Phosphoglycerate kinase 2 (PGK2) in Homo sapiens [P07205]

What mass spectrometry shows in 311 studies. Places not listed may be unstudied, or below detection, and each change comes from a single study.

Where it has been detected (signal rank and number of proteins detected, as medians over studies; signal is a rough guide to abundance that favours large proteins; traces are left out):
* sperm  rank 52 of 2600 (9 studies, middle half 28 to 78)
* pancreatic β-like cell spheroids  rank 88 of 2400 (1 study)
* ACH-3P cells  rank 100 of 2600 (1 study)
* occipital cortex  rank 130 of 3800 (1 study)
* medulla oblongata  rank 130 of 2900 (1 study)
* Caki-1 cells  rank 120 of 2200 (1 study)
* parietal cortex  rank 160 of 3700 (1 study)
* seminal plasma  rank 77 of 780 (1 study)
* temporal lobe  rank 180 of 3800 (1 study)
* urothelial cells (Homo sapiens with BK polyomavirus)  rank 340 of 7500 (1 study)
* urothelial cells  rank 340 of 7500 (1 study)
* placenta  rank 200 of 2500 (1 study)
* tonsil  rank 190 of 2200 (1 study)
* SEM cells  rank 380 of 8100 (1 study)
* semen  rank 150 of 1300 (2 studies, 82 to 220)
* HaCaT cells (Homo sapiens with Human alphaherpesvirus 1)  rank 340 of 5800 (1 study)
* seminal vesicle  rank 200 of 1800 (1 study)
* SiHa cells  rank 180 of 1400 (1 study)
* anus  rank 250 of 2600 (1 study)
* 786-O cells  rank 200 of 1600 (1 study)
* thyroid  rank 250 of 2200 (1 study)
* brain  rank 340 of 3800 (3 studies, 99 to 3500)
* renal proximal tubular epithelial cells  rank 540 of 7500 (1 study)
* renal proximal tubular epithelial cells (Homo sapiens with BK polyomavirus)  rank 550 of 7500 (1 study)
* appendix  rank 300 of 2000 (1 study)
* fibroblasts (Homo sapiens with human cytomegalovirus)  rank 560 of 6600 (1 study)
* neuroepithelial stem cells  rank 400 of 3200 (1 study)
* liver  rank 490 of 4700 (7 studies, 360 to 3400)
* ovary  rank 460 of 3600 (2 studies, 240 to 670)
* CD4+ T cells  rank 570 of 4900 (2 studies, 450 to 680)
* testis  rank 550 of 3900 (2 studies, 510 to 580)
* primary hepatocytes  rank 650 of 5400 (2 studies, 560 to 740)
* BJ fibroblasts  rank 450 of 2500 (1 study)
* C-33 A cells  rank 340 of 1400 (1 study)
* OPM-2 cells  rank 880 of 8100 (1 study)
* HFFF-TERT fibroblasts (Homo sapiens with Vaccinia virus)  rank 840 of 6900 (2 studies, 800 to 870)
* HFFF-TERT fibroblasts  rank 870 of 6900 (2 studies, 830 to 900)
* 22Rv1 cells  rank 840 of 6000 (3 studies, 580 to 4600)
* articular chondrocytes  rank 930 of 7200 (1 study)
* EBC-1 cells  rank 940 of 7100 (1 study)
* carotid atherosclerotic plaque  rank 760 of 4400 (1 study)
* skeletal muscle  rank 550 of 2100 (8 studies, middle half 290 to 1200)
* heart  rank 670 of 3200 (2 studies, 100 to 1200)
* frontal cortex  rank 880 of 5300 (2 studies, 220 to 1500)
* myocardium  rank 680 of 2800 (1 study)
* HaCaT cells  rank 990 of 5800 (3 studies, 350 to 5200)
* adrenal gland  rank 1100 of 6300 (3 studies, 340 to 3100)
* lung microvascular endothelial cells  rank 930 of 4600 (1 study)
* MM.1S cells  rank 1100 of 6800 (3 studies, 530 to 2300)
* urinary bladder  rank 550 of 1600 (1 study)
* blood  rank 840 of 3400 (1 study)
* fibroblasts (Homo sapiens with Murine respirovirus)  rank 1300 of 7300 (1 study)
* ventricular zone  rank 750 of 2600 (1 study)
* lung  rank 1400 of 8800 (3 studies, 920 to 1800)
* HFFF-TERT fibroblasts (Homo sapiens with Human betaherpesvirus 5)  rank 1200 of 7000 (2 studies, 940 to 1600)
* T-ALL cells  rank 1300 of 7500 (1 study)
* LP-1 cells  rank 1400 of 8100 (1 study)
* dentate gyrus  rank 1100 of 4900 (1 study)
* cortical plate  rank 820 of 2600 (1 study)
* differentiated neurons  rank 930 of 3200 (1 study)
* AMO-1 cells  rank 1200 of 5300 (1 study)
* endometrium  rank 1100 of 4000 (1 study)
* motor cortex  rank 950 of 3000 (1 study)
* fibroblasts  rank 1500 of 7000 (2 studies, 1300 to 1700)
* KM12C cells  rank 1500 of 6800 (1 study)
* lung tumor  rank 1500 of 6800 (2 studies, 1200 to 1800)
* saliva  rank 580 of 1000 (1 study)
* kidney tubulointerstitium  rank 1500 of 6800 (1 study)
* THP-1 macrophages (Homo sapiens with Vaccinia virus)  rank 1600 of 7200 (1 study)
* skeletal muscle fibers  rank 850 of 2100 (2 studies, 520 to 1200)
* iPSC-derived endothelial cells  rank 1500 of 6700 (1 study)
* BLM cells  rank 1700 of 7700 (1 study)
* SW480 cells  rank 1600 of 6900 (3 studies, 1400 to 3500)
* prostate  rank 1300 of 4700 (2 studies, 150 to 2500)
* pancreatic cancer cell lines  rank 1200 of 3500 (1 study)
* HFFF-TERT fibroblasts (Homo sapiens with human cytomegalovirus)  rank 1500 of 5800 (1 study)
* blood neutrophils  rank 1300 of 4100 (5 studies, 150 to 3400)
* Flp-In 293 cells  rank 1700 of 7700 (1 study)
* decidua  rank 880 of 1900 (1 study)
* NCI-H1975 cells  rank 1800 of 7900 (1 study)
* dermal fibroblasts  rank 1500 of 5300 (4 studies, 920 to 1800)
* vertebra  rank 1600 of 5700 (1 study)
* EGI-1 cells  rank 1600 of 5800 (1 study)
* HEK293 Flp-In cells  rank 1900 of 8400 (1 study)
* PANC-1 cells  rank 1800 of 7500 (4 studies, 160 to 3000)
* lymphoma cell lines  rank 2100 of 9100 (1 study)
* SGBS preadipocytes  rank 1100 of 2600 (1 study)
* OKF6/TERT1 cells  rank 1400 of 4100 (1 study)
* mesenchymal stem cells  rank 1700 of 6300 (1 study)
* HUVEC  rank 1800 of 6500 (3 studies, 1600 to 3900)
* platelets  rank 1400 of 3800 (2 studies, 810 to 1900)
* colorectal tumor  rank 2000 of 8000 (2 studies, 1800 to 2200)
* prefrontal cortex  rank 2100 of 8500 (1 study)
* KGN cells  rank 1500 of 4200 (2 studies, 720 to 2200)
* choroid plexus organoids  rank 1800 of 6300 (1 study)
* cerebral cortex  rank 1800 of 6100 (2 studies, 1500 to 2100)
* SeAx cells  rank 1400 of 3500 (1 study)
* KM12SM cells  rank 2000 of 6700 (1 study)
* MOLT-4 cells  rank 1900 of 6100 (1 study)
* leukemic stem/progenitor cells  rank 2200 of 7800 (1 study)
* medulloblastoma  rank 2200 of 7700 (2 studies, 1900 to 2600)
* CD8+ T cells  rank 1400 of 2900 (1 study)
* tear fluid  rank 1400 of 3100 (2 studies, 870 to 2000)
* DLD-1 cells  rank 2500 of 8900 (3 studies, 570 to 6200)
* placenta barrier model  rank 2200 of 7000 (1 study)
* MDA-MB-231 cells  rank 2200 of 7000 (7 studies, 1200 to 5800)
* OCI cells  rank 1400 of 2900 (1 study)
* bone marrow mesenchymal stem cells  rank 1700 of 4000 (1 study)
* HK-2 cells (Homo sapiens with Severe acute respiratory syndrome coronavirus 2)  rank 1700 of 4300 (1 study)
* RPMI-8226 cells  rank 2100 of 6200 (2 studies, 1500 to 2700)
* NCI-H2030 cells  rank 2100 of 6200 (1 study)
* skull  rank 2000 of 5100 (1 study)
* melanoma  rank 2100 of 6100 (2 studies, 160 to 4100)
* MRC-5 cells  rank 2200 of 5900 (1 study)
* MRC-5 cells (Homo sapiens with Simian adenovirus Y25 with Severe acute respiratory syndrome coronavirus 2)  rank 2200 of 5900 (1 study)
* fibroblasts (Homo sapiens with Human betaherpesvirus 5)  rank 2400 of 6900 (1 study)
* medulloblastoma tumor  rank 2600 of 8300 (1 study)
* MIA PaCa-2 cells  rank 2300 of 6100 (4 studies, 380 to 3700)
* pheochromocytoma cells  rank 1700 of 3600 (1 study)
* A431 cells  rank 2600 of 7900 (1 study)
* B cells  rank 2000 of 4900 (2 studies, 94 to 4000)
* SK-MEL-147 cells  rank 2600 of 8000 (1 study)
* U2OS cells  rank 2500 of 7100 (4 studies, 1800 to 4800)
* mobilized peripheral blood CD34+ cells  rank 2700 of 8300 (1 study)
* mammary epithelial and breast cancer cell lines  rank 2000 of 4300 (1 study)
* NCI-H292 cells  rank 2400 of 6000 (1 study)
* iPSC-derived neurons  rank 2800 of 8200 (2 studies, 410 to 5200)
* stratum corneum  rank 1900 of 3500 (1 study)
* Jurkat cells  rank 2800 of 7500 (7 studies, 1200 to 4700)
* SW620 cells  rank 2700 of 7000 (2 studies, 1300 to 4100)
* U937 cells  rank 2300 of 5100 (2 studies, 2100 to 2600)
* pelvis  rank 2400 of 5400 (1 study)
* monocyte-derived macrophages  rank 2600 of 6300 (2 studies, 2000 to 3300)
* naive pluripotent stem cells  rank 2200 of 4300 (1 study)
* LPS141 cells  rank 3000 of 8200 (1 study)
* SK-MEL-28 cells  rank 3500 of 11000 (1 study)
* neutrophils  rank 1800 of 2900 (1 study)
* U1 cells (Homo sapiens with Human immunodeficiency virus 1)  rank 2700 of 6400 (1 study)
* soleus muscle  rank 2000 of 3600 (1 study)
* HT-29 cells  rank 3300 of 9400 (2 studies, 2800 to 3900)
* fibroblastic foci  rank 1800 of 2700 (1 study)
* ovarian tumor  rank 3400 of 8900 (1 study)
* GP2d cells  rank 2800 of 6200 (1 study)
* OECM-1 cells  rank 2900 of 6700 (1 study)
* H441 cells  rank 3100 of 7600 (1 study)
* MCF7 cells  rank 3000 of 6900 (9 studies, middle half 470 to 3600)
* white matter  rank 2300 of 4100 (2 studies, 760 to 3900)
* ARPE-19 cells  rank 3300 of 8300 (1 study)
* head and neck squamous cell carcinoma tumor  rank 3500 of 9200 (1 study)
* colon  rank 2500 of 4600 (2 studies, 180 to 4800)
* skin  rank 2700 of 5000 (2 studies, 2100 to 3200)
* THP-1 macrophages  rank 2700 of 4900 (3 studies, 1300 to 3000)
* BT-549 cells  rank 2900 of 5900 (2 studies)
* exocrine pancreas parenchyma  rank 2900 of 5900 (1 study)
* Huh1 cells  rank 2900 of 5900 (2 studies, 1100 to 4800)
* BT-474 cells  rank 3400 of 8000 (2 studies, 1300 to 5500)
* Hs 578T cells  rank 2900 of 5800 (1 study)
* RCC4 cells  rank 3100 of 6300 (1 study)
* OVCAR-8 cells  rank 3000 of 6000 (1 study)
* BeWo b30 cells  rank 2300 of 3400 (1 study)
* A549-ACE2 cells  rank 2800 of 5300 (2 studies, 2000 to 3700)
* A549 cells  rank 3400 of 7300 (9 studies, middle half 3000 to 4400)
* T47D cells  rank 3300 of 6900 (1 study)
* HL-60 cells  rank 3000 of 5600 (2 studies, 1800 to 4100)
* HEK293T cells  rank 3200 of 6400 (7 studies, 520 to 5000)
* liver metastasis  rank 3300 of 7000 (1 study)
* kidney tubular epithelial cells  rank 3900 of 9200 (1 study)
* substantia nigra  rank 2900 of 5200 (1 study)
* K562 cells  rank 3000 of 5600 (5 studies, 700 to 4200)
* aortic endothelial cells  rank 2500 of 3700 (1 study)
* intestinal organoid monolayers (Homo sapiens with microbial community)  rank 3300 of 6300 (1 study)
* cholangiocytes  rank 3600 of 7500 (1 study)
* Calu-3 cells (Homo sapiens with Severe acute respiratory syndrome coronavirus 2)  rank 3600 of 7400 (3 studies, 3600 to 4800)
* Huh7 cells  rank 4300 of 10000 (2 studies, 2300 to 6200)
* iPSC-derived retinal pigment epithelium  rank 3700 of 7600 (1 study)
* ovarian carcinoma  rank 2800 of 4400 (1 study)
* bronchial epithelial cells (Homo sapiens with Severe acute respiratory syndrome-related coronavirus)  rank 3100 of 5400 (1 study)
* HCT116 cells  rank 3300 of 6000 (6 studies, 1000 to 5800)
* OV81.2 cells  rank 3600 of 7200 (1 study)
* A549 cells (Homo sapiens with Simian adenovirus Y25 with Severe acute respiratory syndrome coronavirus 2)  rank 3400 of 6400 (1 study)
* MCF10A cells  rank 4000 of 8400 (2 studies, 2000 to 5900)
* trophectoderm-like cells  rank 4000 of 8600 (1 study)
* pericytes (Homo sapiens with Human immunodeficiency virus 1 with Severe acute respiratory syndrome coronavirus 2)  rank 3500 of 6500 (1 study)
* pericytes (Homo sapiens with Severe acute respiratory syndrome coronavirus 2)  rank 3600 of 6500 (1 study)
* cerebral organoids  rank 3200 of 5400 (5 studies, 1200 to 3800)
* peripheral blood mononuclear cells  rank 3500 of 6300 (1 study)
* colon organoids  rank 3800 of 7500 (1 study)
* pancreatic stroma  rank 3300 of 5300 (1 study)
* A549 cells (Homo sapiens with Influenza A virus)  rank 3800 of 7300 (2 studies, 3800 to 3900)
* A549-ACE2 cells (Homo sapiens with Severe acute respiratory syndrome coronavirus 2)  rank 3600 of 6300 (1 study)
* HEK293 cells  rank 3900 of 7400 (6 studies, 530 to 6100)
* intestinal organoid monolayers  rank 3600 of 6300 (1 study)
* Caco-2 cells  rank 3900 of 7400 (1 study)
* glioblastoma cells  rank 4400 of 8700 (2 studies, 3800 to 4900)
* HepG2 cells  rank 4200 of 8200 (6 studies, 820 to 5700)
* bronchial epithelial cells (Homo sapiens with Severe acute respiratory syndrome coronavirus 2)  rank 3400 of 5400 (1 study)
* SNU-423 cells  rank 3800 of 6600 (1 study)
* differentiated neural progenitor cells  rank 3600 of 5900 (1 study)
* KG-1a cells  rank 3700 of 6000 (1 study)
* 1321N1 cells  rank 4900 of 11000 (1 study)
* THP-1 cells  rank 3800 of 6300 (2 studies, 3600 to 4000)
* retinal pigment epithelium  rank 4000 of 7100 (1 study)
* bronchial epithelial cells  rank 3500 of 5500 (1 study)
* PC-3 cells  rank 4000 of 6900 (3 studies, 750 to 4400)
* Caco-2 cells (Homo sapiens with Severe acute respiratory syndrome coronavirus 2)  rank 4200 of 7400 (1 study)
* pleura  rank 3700 of 5500 (1 study)
* colon goblet cells  rank 4100 of 6800 (1 study)
* iPSC-derived macrophages  rank 4800 of 9100 (1 study)
* Calu-3 cells  rank 4300 of 7400 (2 studies, 4300 to 4400)
* SUM159PT cells  rank 4300 of 7200 (1 study)
* breast  rank 3900 of 5900 (1 study)
* pericytes  rank 4100 of 6500 (1 study)
* WM239A cells  rank 4300 of 7100 (1 study)
* LNCaP cells  rank 4100 of 6300 (2 studies, 3700 to 4500)
* SK-MEL-2 cells  rank 4200 of 6600 (1 study)
* BT-20 cells  rank 4800 of 8100 (1 study)
* IMR-90 cells  rank 4700 of 7500 (1 study)
* PSN1 cells  rank 5400 of 8900 (1 study)
* valve interstitial cells  rank 5000 of 7600 (1 study)
* CD34+ hematopoietic stem/progenitor cells  rank 4800 of 7000 (1 study)
* hippocampal graft (Homo sapiens with Mus musculus)  rank 5200 of 7600 (1 study)
* KBM-7 cells  rank 5200 of 7500 (1 study)
* LS1034 cells  rank 5400 of 7900 (1 study)
* embryoid bodies  rank 5800 of 9000 (1 study)
* Merkel cell carcinoma xenograft tumor (Homo sapiens with Mus musculus)  rank 6700 of 11000 (1 study)
* MDA-MB-468 cells  rank 6900 of 11000 (1 study)
* LS180 cells  rank 7600 of 11000 (1 study)

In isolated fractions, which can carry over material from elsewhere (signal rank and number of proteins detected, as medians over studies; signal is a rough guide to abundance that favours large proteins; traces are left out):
* fibroblasts, virions (human cytomegalovirus with Homo sapiens)  rank 63 of 400 (1 study)
* bronchial epithelial cells, mucus  rank 200 of 4000 (1 study)
* nasal epithelial cells, mucus  rank 210 of 4000 (1 study)
* MDA-MB-231 cells, extracellular vesicles  rank 170 of 1600 (2 studies, 110 to 230)
* fibroblasts, cytosol  rank 340 of 6100 (1 study)
* fibroblasts, cytosol (Homo sapiens with Murine respirovirus)  rank 370 of 5900 (1 study)
* HEK293 cells, soluble fraction  rank 350 of 4300 (1 study)
* Jurkat cells, extracellular vesicles  rank 250 of 1600 (1 study)
* middle frontal gyrus, membranes  rank 270 of 1700 (1 study)
* HEK293T cells, microsomes  rank 780 of 6400 (1 study)
* retina, lysis buffer extract  rank 1300 of 4400 (1 study)

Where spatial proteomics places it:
* cytosol  SGBS preadipocytes, iNeurons, A549 cells
* cytoplasm  HCT116 cells

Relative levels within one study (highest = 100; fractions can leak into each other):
* P12-ICHIKAWA cells 100, TALL-104 cells 95, DND-41 cells 95, BE-13 cells 90, down to MHH-CALL-3 cells 35
* Jurkat cells 100, CAL-33 cells 34, HEK293T cells 30, SK-N-AS cells 26
* SNU-387 cells 100, PLC/PRF/5 cells 63, HepG2 cells 52, SNU-182 cells 52, down to Huh7 cells 7
* NCI-H2030 cells 100, BLM cells 97, NCI-H1975 cells 87, SK-MEL-2 cells 84, down to K562 cells 35
* SNU-387 cells 100, PH5CH-LTm cells 77, PLC/PRF/5 cells 63, PH5CM-LTb1 cells 60, down to Huh7 cells 7

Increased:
* bleomycin (60 ug/mL, 72 h) vs DMSO control [human A549 lung adenocarcinoma cells]: 2.8× (n=5)
* SARS-CoV-2 infection (24 h) vs mock [human Calu-3 cells]: 2× (n=3)
* differentiated cells vs stem cells [differentiated epithelial cells of human colon organoids grown in vitro vs stem cells of human colon organoids grown in vitro]: 1.8× (n=3)
* wild-type anastellin (30 µM, 24 h) vs untreated [conditioned basal media from primary human coronary artery smooth muscle cells]: 2.4× (n=3)
* 90 days of differentiation vs undifferentiated stem cells [human neocortex-derived neuroepithelial stem cell cultures]: 1.9× (n=3)
* embryoid body differentiation vs undifferentiated stem cells [embryoid bodies differentiated from human H9 embryonic stem cells vs human H9 embryonic stem cells]: 1.5× (n=3)
* gefitinib-resistant HCC827/GR vs parental HCC827 [human HCC827 lung adenocarcinoma cells]: 3.3× (n=3)
* 14 days on 3D PDMS scaffolds vs day 0 [CD34-positive hematopoietic stem cells from mobilized peripheral blood of healthy donors, expanded in vitro]: 2.3× (n=4)
* replicative senescent vs proliferative [total lysate of human IMR90 lung fibroblasts]: 1.5× (n=4)
* Inflachromene (5 days) vs untreated [proliferative early-passage human IMR90 lung fibroblasts]: 1.6× (n=3)
* DMAG-17 (3 days) vs untreated [proliferative early-passage human IMR90 lung fibroblasts]: 1.8× (n=3)
* replicative senescence vs proliferative, both treated with 8 uM Bortezomib for 4 h [human IMR90 lung fibroblasts]: 1.5× (n=4)
* ATG12 knockout vs wild type [day-12 induced neurons derived from human H9 embryonic stem cells]: 1.9× (n=3)
* iPSC-derived endothelial cells (day 21) vs undifferentiated iPSCs [human iPSC-derived endothelial cells vs human induced pluripotent stem cells]: 2.2× (n=3)
* ATP6V1E1 knockdown vs non-targeting control [lysosomes isolated by Lyso-IP from human K562 CRISPRi cells (total lysosomal extract)]: 2.5× (n=3)
* LNCaP prostate cancer cells vs benign RWPE-1 cells, both in MEM [human LNCaP prostate cancer cells vs human RWPE-1 benign prostate epithelial cells]: 1.6× (n=3)
* day 120 vs day 40 in hSYN1::dTomato+ neurons [hSYN1::dTomato-positive cells FACS-sorted from telencephalic organoids grown from human H9 dual reporter stem cells]: 1.5× (n=3)
* PC3 prostate cancer cells vs benign RWPE-1 cells, both in MEM [human PC3 prostate cancer cells vs human RWPE-1 benign prostate epithelial cells]: 2× (n=3)
* palbociclib 6 days vs 2 days [human RPE1 cells arrested in G1 with palbociclib]: 1.4× (n=3)
* palbociclib alone (enlarged) vs palbociclib plus Torin1 for 6 days [human RPE1 cells arrested in G1 with palbociclib]: 1.3× (n=3)
* retinoic acid then retinoic acid plus TPA in 10% FBS for 6 days vs undifferentiated [human SH-SY5Y neuroblastoma cells]: 2.8× (n=3)
* retinoic acid then retinoic acid plus TPA in 3% FBS for 6 days vs undifferentiated [human SH-SY5Y neuroblastoma cells]: 2.2× (n=3)

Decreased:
* alpha variant SARS-CoV-2 (7 days) vs not infected [human Calu-3 lung adenocarcinoma cells]: 1.3× (n=3)
* IMT1 (96 h) vs untreated [cultured human cancer cells]: 1.5× (n=5)
* MG132 (from 2 h after infection) vs no MG132, in vaccinia virus infection at 12 h [human HFFF-TERT fibroblasts]: 1.5× (n=3)
* activation for 18 h vs unstimulated [human Jurkat T cells]: 1.8× (n=3)
* day 18 vs day 0 of neuronal induction, 3D culture [human ReNcell neural stem cells differentiated into neurons]: 1.6× (n=2)
* enlarged cells vs contact-inhibited cells, both in palbociclib for 6 days [human RPE1 cells arrested in G1 with palbociclib]: 1.5× (n=3)
* temozolomide for 6 days vs untreated [human U251 glioblastoma cells under continuous temozolomide treatment]: 4.3× (n=5)
* TBXT-inhibiting DARPin D4 vs control DARPin E3_5, both with non-targeting sgRNA [human UM-Chor1 chordoma cells expressing Cas9]: 2× (n=3)
* reconditioning with whole blood vs decellularized [tissue-engineered human veins]: 1.7× (n=15)

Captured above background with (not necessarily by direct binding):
* 3D spheroids (tumor-initiating cell enriched) vs 2D culture [human L3.6pl pancreatic cancer cells]: 1.4× (n=2)
* 3D spheroids (tumor-initiating cell enriched) vs 2D culture [human L3.6sl pancreatic cancer cells]: 1.3× (n=2)

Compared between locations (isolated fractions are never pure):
* density fraction 7 (mitochondria-enriched EVs) vs fraction 4 (endo-lysosomal-enriched EVs) [extracellular vesicles isolated by density gradient from postmortem brain tissue of individuals with Alzheimer's disease]: 3× lower (n=8)
* nucleus vs cytosol, resting cells [Homo sapiens CD4+ T cells]: 8× lower (n=3)
* membrane/organelle fraction vs cytosol, resting cells [Homo sapiens CD4+ T cells]: 3.8× lower (n=3)
* isolated cerebral vessels vs bulk cortical tissue [cortical brain tissue of healthy adult humans]: 2.4× lower (n=4)
* HUVECs vs iPSCs [Homo sapiens]: 2.7× higher (n=3)
* ductal organoids vs exocrine tissue [Homo sapiens]: 6× higher (n=2)
* type II vs type I fibers, before training [Homo sapiens skeletal muscle]: 2.5× higher (n=12)
* type II vs type I fibers, before training [Homo sapiens skeletal muscle]: 1.9× higher (n=12)